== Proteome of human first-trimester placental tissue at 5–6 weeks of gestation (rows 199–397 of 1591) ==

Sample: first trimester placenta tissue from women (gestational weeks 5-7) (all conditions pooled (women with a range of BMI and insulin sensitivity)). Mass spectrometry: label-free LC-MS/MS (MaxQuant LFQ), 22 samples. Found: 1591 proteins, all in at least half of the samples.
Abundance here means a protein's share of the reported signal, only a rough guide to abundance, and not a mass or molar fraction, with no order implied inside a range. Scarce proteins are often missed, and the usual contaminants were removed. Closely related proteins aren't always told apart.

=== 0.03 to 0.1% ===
Symbol,Description
A2M,Alpha-2-macroglobulin
AARS1,"Alanine--tRNA ligase, cytoplasmic"
ABHD11,sn-1-specific diacylglycerol lipase ABHD11
ACLY,ATP-citrate synthase
ACSS1,"Acetyl-coenzyme A synthetase 2-like, mitochondrial"
ACTR2,Actin-related protein 2
ADH5,Alcohol dehydrogenase class-3
AGL,Glycogen debranching enzyme
AK2,"Adenylate kinase 2, mitochondrial"
AK3,"GTP:AMP phosphotransferase AK3, mitochondrial"
AKR1A1,Aldo-keto reductase family 1 member A1
ALDOC,Fructose-bisphosphate aldolase C
ANP32A,Acidic leucine-rich nuclear phosphoprotein 32 family member A
ANXA3,Annexin A3
ANXA4,Annexin A4
AP1B1,AP-1 complex subunit beta-1
AP2A1,AP-2 complex subunit alpha-1
ARCN1,Coatomer subunit delta
ARF4,ADP-ribosylation factor 4
ARPC1B,Actin-related protein 2/3 complex subunit 1B
ARPC2,Actin-related protein 2/3 complex subunit 2
ATP6V1A,V-type proton ATPase catalytic subunit A
CA1,Carbonic anhydrase 1
CALD1,Caldesmon
CAND1,Cullin-associated NEDD8-dissociated protein 1
CAPN1,Calpain-1 catalytic subunit
CAPZA1,F-actin-capping protein subunit alpha-1
CAPZB,F-actin-capping protein subunit beta
CAT,Catalase
CBX3,Chromobox protein homolog 3
CCT2,T-complex protein 1 subunit beta
CCT3,T-complex protein 1 subunit gamma
CCT4,T-complex protein 1 subunit delta
CCT5,T-complex protein 1 subunit epsilon
CCT6A,T-complex protein 1 subunit zeta
CCT7,T-complex protein 1 subunit eta
CLIC1,Chloride intracellular channel protein 1
CLIC3,Chloride intracellular channel protein 3
CMAS,N-acylneuraminate cytidylyltransferase
COPA,Coatomer subunit alpha
COPB1,Coatomer subunit beta
COPB2,Coatomer subunit beta'
COPG1,Coatomer subunit gamma-1
CORO1C,Coronin-1C
CS,"Citrate synthase, mitochondrial"
CSE1L,Exportin-2
CTNNA1,Catenin alpha-1
CTSB,Cathepsin B
CYCS,Cytochrome c
CYP11A1,"Cholesterol side-chain cleavage enzyme, mitochondrial"
DDB1,DNA damage-binding protein 1
DDX17,Probable ATP-dependent RNA helicase DDX17
DES,Desmin
DLD,"Dihydrolipoyl dehydrogenase, mitochondrial"
DLST,"Dihydrolipoyllysine-residue succinyltransferase component of 2-oxoglutarate dehydrogenase complex, mitochondrial"
DNAJB11,DnaJ homolog subfamily B member 11
DNAJC3,DnaJ homolog subfamily C member 3
DPP4,Dipeptidyl peptidase 4
DPYSL2,Dihydropyrimidinase-related protein 2
DSP,Desmoplakin
EEF1B2,Elongation factor 1-beta
EEF1D,Elongation factor 1-delta
EIF2S3/EIF2S3B,Eukaryotic translation initiation factor 2 subunit 3
ENDOU,Uridylate-specific endoribonuclease
EPRS1,Bifunctional glutamate/proline--tRNA ligase
ERAP1,Endoplasmic reticulum aminopeptidase 1
ETFB,Electron transfer flavoprotein subunit beta
FBLN1,Fibulin-1
FH,"Fumarate hydratase, mitochondrial"
FKBP10,Peptidyl-prolyl cis-trans isomerase FKBP10
FKBP4,Peptidyl-prolyl cis-trans isomerase FKBP4
FTH1,Ferritin heavy chain
GAA,Lysosomal alpha-glucosidase
GC,Vitamin D-binding protein
GOT2,"Aspartate aminotransferase, mitochondrial"
GSN,Gelsolin
H2BC13/H2BC14/H2BC15/…,Histone H2B type 1-L
HADHA,"Trifunctional enzyme subunit alpha, mitochondrial"
HDLBP,Vigilin
HEXB,Beta-hexosaminidase subunit beta
HIBADH,"3-hydroxyisobutyrate dehydrogenase, mitochondrial"
HMGB3,High mobility group protein B3
HNRNPA3,Heterogeneous nuclear ribonucleoprotein A3
HNRNPH1,Heterogeneous nuclear ribonucleoprotein H
HNRNPM,Heterogeneous nuclear ribonucleoprotein M
HNRNPR,Heterogeneous nuclear ribonucleoprotein R
HPX,Hemopexin
HSD17B10,3-hydroxyacyl-CoA dehydrogenase type-2
HSD17B4,Peroxisomal multifunctional enzyme type 2
HSD3B1/HSD3B2,3 beta-hydroxysteroid dehydrogenase/Delta 5-->4-isomerase type 1
HSPA2,Heat shock-related 70 kDa protein 2
IDH3A,"Isocitrate dehydrogenase [NAD] subunit alpha, mitochondrial"
IGHA1,Immunoglobulin heavy constant alpha 1
IGHG2,Immunoglobulin heavy constant gamma 2
ILF2,Interleukin enhancer-binding factor 2
IPO5,Importin-5
KHSRP,Far upstream element-binding protein 2
LMAN2,Vesicular integral-membrane protein VIP36
LMNB1,Lamin-B1
LMNB2,Lamin-B2
LONP1,"Lon protease homolog, mitochondrial"
LRP1,Prolow-density lipoprotein receptor-related protein 1
LRPAP1,Alpha-2-macroglobulin receptor-associated protein
LRPPRC,"Leucine-rich PPR motif-containing protein, mitochondrial"
LRRC59,Leucine-rich repeat-containing protein 59
LUM,Lumican
MANF,Mesencephalic astrocyte-derived neurotrophic factor
MAOA,Amine oxidase [flavin-containing] A
MARCKS,Myristoylated alanine-rich C-kinase substrate
MESD,LRP chaperone MESD
MIF,Macrophage migration inhibitory factor
MYDGF,Myeloid-derived growth factor
NASP,Nuclear autoantigenic sperm protein
NIBAN2,Protein Niban 2
NPEPPS,Puromycin-sensitive aminopeptidase
NUCB2,Nucleobindin-2
NUTF2,Nuclear transport factor 2
OGDH,2-oxoglutarate dehydrogenase complex component E1
PAICS,Bifunctional phosphoribosylaminoimidazole carboxylase/phosphoribosylaminoimidazole succinocarboxamide synthetase
PAPPA2,Pappalysin-2
PARK7,Parkinson disease protein 7
PARP1,Poly [ADP-ribose] polymerase 1
PCBP1,Poly(rC)-binding protein 1
PDIA5,Protein disulfide-isomerase A5
PFKL,"ATP-dependent 6-phosphofructokinase, liver type"
PGD,"6-phosphogluconate dehydrogenase, decarboxylating"
PGM2,Phosphopentomutase
PHGDH,D-3-phosphoglycerate dehydrogenase
PLIN3,Perilipin-3
POGLUT3,Protein O-glucosyltransferase 3
PPP2R1A,Serine/threonine-protein phosphatase 2A 65 kDa regulatory subunit A alpha isoform
PRDX5,"Peroxiredoxin-5, mitochondrial"
PSG3,Pregnancy-specific beta-1-glycoprotein 3
PSMA1,Proteasome subunit alpha type-1
PSMA3,Proteasome subunit alpha type-3
PSMA4,Proteasome subunit alpha type-4
PSMA5,Proteasome subunit alpha type-5
PSMA6,Proteasome subunit alpha type-6
PSMA7,Proteasome subunit alpha type-7
PSMB1,Proteasome subunit beta type-1
PSMB2,Proteasome subunit beta type-2
PSME1,Proteasome activator complex subunit 1
PTBP1,Polypyrimidine tract-binding protein 1
PTGES3,Prostaglandin E synthase 3
RAB14,Ras-related protein Rab-14
RAB6A,Ras-related protein Rab-6A
RAD23B,UV excision repair protein RAD23 homolog B
RARS1,"Arginine--tRNA ligase, cytoplasmic"
RASA1,Ras GTPase-activating protein 1
RHOA,Transforming protein RhoA
RNH1,Ribonuclease inhibitor
RNPEP,Aminopeptidase B
RPL18,Large ribosomal subunit protein eL18
RPL3,Large ribosomal subunit protein uL3
RPL4,Large ribosomal subunit protein uL4
RPL5,Large ribosomal subunit protein uL18
RPN1,Dolichyl-diphosphooligosaccharide--protein glycosyltransferase subunit 1
RPS12,Small ribosomal subunit protein eS12
RPS18,Small ribosomal subunit protein uS13
RPS19,Small ribosomal subunit protein eS19
RPS21,Small ribosomal subunit protein eS21
RPS25,Small ribosomal subunit protein eS25
RPS28,Small ribosomal subunit protein eS28
RPS3A,Small ribosomal subunit protein eS1
RPS4X,"Small ribosomal subunit protein eS4, X isoform"
RPS5,Small ribosomal subunit protein uS7
RPS8,Small ribosomal subunit protein eS8
S100A11,Protein S100-A11
SEC22B,Vesicle-trafficking protein SEC22b
SEPTIN7,Septin-7
SERPINB2,Plasminogen activator inhibitor 2
SERPINF1,Pigment epithelium-derived factor
SERPINH1,Serpin H1
SET/SETSIP,Protein SET
SFN,14-3-3 protein sigma
SHMT2,"Serine hydroxymethyltransferase, mitochondrial"
SLC25A6/SLC25A4,ADP/ATP translocase 3
SLC2A1,"Solute carrier family 2, facilitated glucose transporter member 1"
SNX2,Sorting nexin-2
SSB,Lupus La protein
ST13/ST13P4/ST13P5,Hsc70-interacting protein
SUCLG2,"Succinate--CoA ligase [GDP-forming] subunit beta, mitochondrial"
SUMF2,Inactive C-alpha-formylglycine-generating enzyme 2
SYNE1,Nesprin-1
TCP1,T-complex protein 1 subunit alpha
TFRC,Transferrin receptor protein 1
TPM3,Tropomyosin alpha-3 chain
TPP1,Tripeptidyl-peptidase 1
TRAP1,"Heat shock protein 75 kDa, mitochondrial"
TRIM28,Transcription intermediary factor 1-beta
TUFM,"Elongation factor Tu, mitochondrial"
TXN,Thioredoxin
UBE2N/UBE2NL,Ubiquitin-conjugating enzyme E2 N
UGDH,UDP-glucose 6-dehydrogenase
USO1,General vesicular transport factor p115
VPS35,Vacuolar protein sorting-associated protein 35
XRCC5,X-ray repair cross-complementing protein 5
YWHAG,14-3-3 protein gamma
YWHAH,14-3-3 protein eta